## PAXX, PAXX non-homologous end joining factor, Chlorocebus sabaeus

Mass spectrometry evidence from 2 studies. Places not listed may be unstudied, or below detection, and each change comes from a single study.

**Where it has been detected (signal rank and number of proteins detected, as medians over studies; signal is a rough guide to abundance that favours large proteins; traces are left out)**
- Vero E6 cells	no. 1700 of 4000 (1 study)
- Vero E6 cells (Chlorocebus sabaeus with Severe acute respiratory syndrome coronavirus 2)	no. 2200 of 4300 (1 study)
- COS-7 cells	no. 5400 of 7900 (1 study)